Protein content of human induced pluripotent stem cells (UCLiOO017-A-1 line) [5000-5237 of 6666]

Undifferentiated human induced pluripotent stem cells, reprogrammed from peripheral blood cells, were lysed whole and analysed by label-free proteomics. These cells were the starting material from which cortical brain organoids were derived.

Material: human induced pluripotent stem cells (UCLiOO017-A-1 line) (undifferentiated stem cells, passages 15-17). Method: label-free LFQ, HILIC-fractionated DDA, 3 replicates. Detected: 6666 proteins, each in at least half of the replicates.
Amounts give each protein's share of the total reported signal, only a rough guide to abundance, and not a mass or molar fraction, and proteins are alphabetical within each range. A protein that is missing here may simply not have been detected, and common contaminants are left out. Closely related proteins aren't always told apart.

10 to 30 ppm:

| gene name | protein name |
| --- | --- |
| ABHD17B | Alpha/beta hydrolase domain-containing protein 17B |
| ACSF3 | Malonate--CoA ligase ACSF3, mitochondrial |
| ALKBH4 | Alpha-ketoglutarate-dependent dioxygenase alkB homolog 4 |
| ALKBH8 | tRNA (carboxymethyluridine(34)-5-O)-methyltransferase ALKBH8 |
| AMOTL2 | Angiomotin-like protein 2 |
| ANKRD10 | Ankyrin repeat domain-containing protein 10 |
| AP1S1 | AP-1 complex subunit sigma-1A |
| AP1S2 | AP-1 complex subunit sigma-2 |
| ARHGAP11A | Rho GTPase-activating protein 11A |
| ARHGAP42 | Rho GTPase-activating protein 42 |
| ARL6IP6 | ADP-ribosylation factor-like protein 6-interacting protein 6 |
| ARMCX3 | Armadillo repeat-containing X-linked protein 3 |
| ASAP1 | Arf-GAP with SH3 domain, ANK repeat and PH domain-containing protein 1 |
| ATF2 | Cyclic AMP-dependent transcription factor ATF-2 |
| ATG2B | Autophagy-related protein 2 homolog B |
| ATPAF2 | ATP synthase mitochondrial F1 complex assembly factor 2 |
| ATR | Serine/threonine-protein kinase ATR |
| BCAS3 | BCAS3 microtubule associated cell migration factor |
| BIRC2 | Baculoviral IAP repeat-containing protein 2 |
| CA8 | Carbonic anhydrase-related protein |
| CANT1 | Soluble calcium-activated nucleotidase 1 |
| CARD11 | Caspase recruitment domain-containing protein 11 |
| CARS2 | Probable cysteine--tRNA ligase, mitochondrial |
| CCDC117 | Coiled-coil domain-containing protein 117 |
| CCDC22 | Coiled-coil domain-containing protein 22 |
| CCDC85C | Coiled-coil domain-containing protein 85C |
| CDC25C | M-phase inducer phosphatase 3 |
| CENPC | Centromere protein C |
| CFAP97 | Cilia- and flagella-associated protein 97 |
| CHN1 | N-chimaerin |
| COL4A2 | Collagen alpha-2(IV) chain |
| CRELD2 | Protein disulfide isomerase CRELD2 |
| CRIP2 | Cysteine-rich protein 2 |
| CRTC1 | CREB-regulated transcription coactivator 1 |
| CTNNBIP1 | Beta-catenin-interacting protein 1 |
| CTU1 | Cytoplasmic tRNA 2-thiolation protein 1 |
| CXXC1 | CXXC-type zinc finger protein 1 |
| DAAM1 | Disheveled-associated activator of morphogenesis 1 |
| DDB2 | DNA damage-binding protein 2 |
| DDHD1 | Phospholipase DDHD1 |
| DENND1A | DENN domain-containing protein 1A |
| DEPDC1B | DEP domain-containing protein 1B |
| DNAJC1 | DnaJ homolog subfamily C member 1 |
| DOCK4 | Dedicator of cytokinesis protein 4 |
| DPM3 | Dolichol-phosphate mannosyltransferase subunit 3 |
| DTNB | Dystrobrevin beta |
| DZIP3 | E3 ubiquitin-protein ligase DZIP3 |
| E2F5 | Transcription factor E2F5 |
| EAF1 | ELL-associated factor 1 |
| ELF2 | ETS-related transcription factor Elf-2 |
| ERAP1 | Endoplasmic reticulum aminopeptidase 1 |
| EVL | Ena/VASP-like protein |
| EXOG | Nuclease EXOG, mitochondrial |
| EXOSC5 | Exosome complex component RRP46 |
| F8A1 | 40-kDa huntingtin-associated protein |
| FAM210A | Protein FAM210A |
| FAM83B | Protein FAM83B |
| FAM83F | Protein FAM83F |
| FBXO11 | F-box only protein 11 |
| FBXO42 | F-box only protein 42 |
| FGD1 | FYVE, RhoGEF and PH domain-containing protein 1 |
| FGD6 | FYVE, RhoGEF and PH domain-containing protein 6 |
| FGFR1 | Fibroblast growth factor receptor 1 |
| FIG4 | Polyphosphoinositide phosphatase |
| FLCN | Folliculin |
| FTSJ1 | tRNA (cytidine(32)/guanosine(34)-2'-O)-methyltransferase |
| FUT11 | GDP-fucose protein O-fucosyltransferase 4 |
| FZD7 | Frizzled-7 |
| GIT2 | ARF GTPase-activating protein GIT2 |
| GPC2 | Glypican-2 |
| GSTCD | Glutathione S-transferase C-terminal domain-containing protein |
| GYG1 | Glycogenin-1 |
| HAUS7 | HAUS augmin-like complex subunit 7 |
| HJURP | Holliday junction recognition protein |
| HMG20B | SWI/SNF-related matrix-associated actin-dependent regulator of chromatin subfamily E member 1-related |
| HPS3 | BLOC-2 complex member HPS3 |
| HPS6 | BLOC-2 complex member HPS6 |
| IFT122 | Intraflagellar transport protein 122 homolog |
| INIP | SOSS complex subunit C |
| INO80C | INO80 complex subunit C |
| ISCA1 | Iron-sulfur cluster assembly 1 homolog, mitochondrial |
| JAM3 | Junctional adhesion molecule C |
| JPH1 | Junctophilin-1 |
| KBTBD6 | Kelch repeat and BTB domain-containing protein 6 |
| KIF13B | Kinesin-like protein KIF13B |
| KIF1B | Kinesin-like protein KIF1B |
| KIF7 | Kinesin-like protein KIF7 |
| KLF16 | Krueppel-like factor 16 |
| KNSTRN | Small kinetochore-associated protein |
| LARP6 | La-related protein 6 |
| LDLR | Low-density lipoprotein receptor |
| LGALS1 | Galectin-1 |
| LONP2 | Lon protease homolog 2, peroxisomal |
| LRP8 | Low-density lipoprotein receptor-related protein 8 |
| LRRC8D | Volume-regulated anion channel subunit LRRC8D |
| LXN | Latexin |
| MCAT | Malonyl-CoA-acyl carrier protein transacylase, mitochondrial |
| MED18 | Mediator of RNA polymerase II transcription subunit 18 |
| METTL5 | rRNA N(6)-adenosine-methyltransferase METTL5 |
| MGRN1 | E3 ubiquitin-protein ligase MGRN1 |
| MIB1 | E3 ubiquitin-protein ligase MIB1 |
| MPP1 | 55 kDa erythrocyte membrane protein |
| MRPL10 | Large ribosomal subunit protein uL10m |
| MRPL18 | Large ribosomal subunit protein uL18m |
| MRPS18A | Large ribosomal subunit protein mL66 |
| MSANTD2 | Myb/SANT-like DNA-binding domain-containing protein 2 |
| MTF2 | Metal-response element-binding transcription factor 2 |
| MTG1 | Mitochondrial ribosome-associated GTPase 1 |
| MTMR14 | Phosphatidylinositol-3,5-bisphosphate 3-phosphatase MTMR14 |
| MTMR3 | Phosphatidylinositol-3,5-bisphosphate 3-phosphatase MTMR3 |
| MTRR | Methionine synthase reductase |
| MVB12A | Multivesicular body subunit 12A |
| MYCN | N-myc proto-oncogene protein |
| NEU1 | Sialidase-1 |
| NFYC | Nuclear transcription factor Y subunit gamma |
| NGLY1 | Peptide-N(4)-(N-acetyl-beta-glucosaminyl)asparagine amidase |
| NHERF2 | Na(+)/H(+) exchange regulatory cofactor NHE-RF2 |
| NKTR | NK-tumor recognition protein |
| NRM | Nurim |
| NSMCE1 | Non-structural maintenance of chromosomes element 1 homolog |
| NT5C3B | 7-methylguanosine phosphate-specific 5'-nucleotidase |
| NUFIP1 | FMR1-interacting protein NUFIP1 |
| OIP5 | Protein Mis18-beta |
| ORC1 | Origin recognition complex subunit 1 |
| OTULIN | Ubiquitin thioesterase otulin |
| PAXX | Protein PAXX |
| PCDHGB6 | Protocadherin gamma-B6 |
| PCID2 | PCI domain-containing protein 2 |
| PCIF1 | mRNA (2'-O-methyladenosine-N(6)-)-methyltransferase |
| PECR | Peroxisomal trans-2-enoyl-CoA reductase |
| PEX6 | Peroxisomal ATPase PEX6 |
| PHF10 | PHD finger protein 10 |
| PHF21A | PHD finger protein 21A |
| PHKG2 | Phosphorylase b kinase gamma catalytic chain, liver/testis isoform |
| PHYH | Phytanoyl-CoA dioxygenase, peroxisomal |
| PKD2 | Polycystin-2 |
| PLCG2 | 1-phosphatidylinositol 4,5-bisphosphate phosphodiesterase gamma-2 |
| PLEKHG2 | Pleckstrin homology domain-containing family G member 2 |
| PNMA8A | Paraneoplastic antigen-like protein 8A |
| PNPLA4 | Patatin-like phospholipase domain-containing protein 4 |
| POLR2L | DNA-directed RNA polymerases I, II, and III subunit RPABC5 |
| POLR2M | DNA-directed RNA polymerase II subunit GRINL1A |
| PPP1R11 | E3 ubiquitin-protein ligase PPP1R11 |
| PPP1R12C | Protein phosphatase 1 regulatory subunit 12C |
| PPP2R2B | Serine/threonine-protein phosphatase 2A 55 kDa regulatory subunit B beta isoform |
| PPP3CB | Serine/threonine-protein phosphatase 2B catalytic subunit beta isoform |
| PROSER2 | Proline and serine-rich protein 2 |
| PSMB8 | Proteasome subunit beta type-8 |
| PSMC3IP | Homologous-pairing protein 2 homolog |
| PTDSS2 | Phosphatidylserine synthase 2 |
| PTPRA | Receptor-type tyrosine-protein phosphatase alpha |
| PTPRG | Receptor-type tyrosine-protein phosphatase gamma |
| PYCR3 | Pyrroline-5-carboxylate reductase 3 |
| RABGAP1L | Rab GTPase-activating protein 1-like |
| RABGEF1 | Rab5 GDP/GTP exchange factor |
| RANBP10 | Ran-binding protein 10 |
| RASSF2 | Ras association domain-containing protein 2 |
| RBIS | Ribosomal biogenesis factor |
| RBM4B | RNA-binding protein 4B |
| RBMXL1 | RNA binding motif protein, X-linked-like-1 |
| REEP2 | Receptor expression-enhancing protein 2 |
| REXO1 | RNA exonuclease 1 homolog |
| RNASET2 | Ribonuclease T2 |
| RPS29 | Small ribosomal subunit protein uS14 |
| RPTOR | Regulatory-associated protein of mTOR |
| RUSF1 | RUS family member 1 |
| RWDD1 | RWD domain-containing protein 1 |
| SAMD1 | Sterile alpha motif domain-containing protein 1 |
| SARG | Specifically androgen-regulated gene protein |
| SATB1 | DNA-binding protein SATB1 |
| SCARB1 | Scavenger receptor class B member 1 |
| SEC11A | Signal peptidase complex catalytic subunit SEC11A |
| SELENOO | Protein adenylyltransferase SelO, mitochondrial |
| SELENOS | Selenoprotein S |
| SENP6 | Sentrin-specific protease 6 |
| SERF2 | Small EDRK-rich factor 2 |
| SHOC2 | Leucine-rich repeat protein SHOC-2 |
| SLC12A4 | Solute carrier family 12 member 4 |
| SLC19A2 | Thiamine transporter 1 |
| SLC25A12 | Electrogenic aspartate/glutamate antiporter SLC25A12, mitochondrial |
| SLC35E1 | Solute carrier family 35 member E1 |
| SLC39A6 | Zinc transporter ZIP6 |
| SLC6A8 | Sodium- and chloride-dependent creatine transporter 1 |
| SLC7A8 | Large neutral amino acids transporter small subunit 2 |
| SMCR8 | Guanine nucleotide exchange protein SMCR8 |
| SNAPC4 | snRNA-activating protein complex subunit 4 |
| SNF8 | Vacuolar-sorting protein SNF8 |
| SNRNP27 | U4/U6.U5 small nuclear ribonucleoprotein 27 kDa protein |
| SNTB2 | Beta-2-syntrophin |
| SNX15 | Sorting nexin-15 |
| SNX8 | Sorting nexin-8 |
| SOWAHC | Ankyrin repeat domain-containing protein SOWAHC |
| SPRY4 | Protein sprouty homolog 4 |
| SRSF12 | Serine/arginine-rich splicing factor 12 |
| STC1 | Stanniocalcin-1 |
| STK33 | Serine/threonine-protein kinase 33 |
| SYN2 | Synapsin-2 |
| TAF2 | Transcription initiation factor TFIID subunit 2 |
| TBC1D23 | TBC1 domain family member 23 |
| TBC1D24 | TBC1 domain family member 24 |
| TCEAL8 | Transcription elongation factor A protein-like 8 |
| TFAP4 | Transcription factor AP-4 |
| TGOLN2 | Trans-Golgi network integral membrane protein 2 |
| TIMM10 | Mitochondrial import inner membrane translocase subunit Tim10 |
| TJP3 | Tight junction protein ZO-3 |
| TLE5 | TLE family member 5 |
| TMEM109 | Voltage-gated monoatomic cation channel TMEM109 |
| TMEM11 | Transmembrane protein 11, mitochondrial |
| TMEM245 | Transmembrane protein 245 |
| TNRC6A | Trinucleotide repeat-containing gene 6A protein |
| TOLLIP | Toll-interacting protein |
| TRAPPC6B | Trafficking protein particle complex subunit 6B |
| TRAPPC9 | Trafficking protein particle complex subunit 9 |
| TRIM5 | Tripartite motif-containing protein 5 |
| TRIT1 | tRNA dimethylallyltransferase |
| TYW1 | S-adenosyl-L-methionine-dependent tRNA 4-demethylwyosine synthase TYW1 |
| UBAC1 | Ubiquitin-associated domain-containing protein 1 |
| UBTD2 | Ubiquitin domain-containing protein 2 |
| UMAD1 | UBAP1-MVB12-associated (UMA)-domain containing protein 1 |
| USP16 | Ubiquitin carboxyl-terminal hydrolase 16 |
| VASH2 | Tubulinyl-Tyr carboxypeptidase 2 |
| WASH3P/WASH2P/WASHC1 | Putative WAS protein family homolog 3 |
| WDR13 | WD repeat-containing protein 13 |
| WDR89 | WD repeat-containing protein 89 |
| WIPI2 | WD repeat domain phosphoinositide-interacting protein 2 |
| XPO6 | Exportin-6 |
| XPR1 | Solute carrier family 53 member 1 |
| XXYLT1 | Xyloside xylosyltransferase 1 |
| YIPF5 | Protein YIPF5 |
| ZBED1 | E3 SUMO-protein ligase ZBED1 |
| ZBTB21 | Zinc finger and BTB domain-containing protein 21 |
| ZFYVE1 | Zinc finger FYVE domain-containing protein 1 |
| ZNF195 | Zinc finger protein 195 |
| ZNF3 | Zinc finger protein 3 |
| ZNF330 | Zinc finger protein 330 |
| ZNF813 | Zinc finger protein 813 |
| ZNF98 | Zinc finger protein 98 |
| ZRSR2 | U2 small nuclear ribonucleoprotein auxiliary factor 35 kDa subunit-related protein 2 |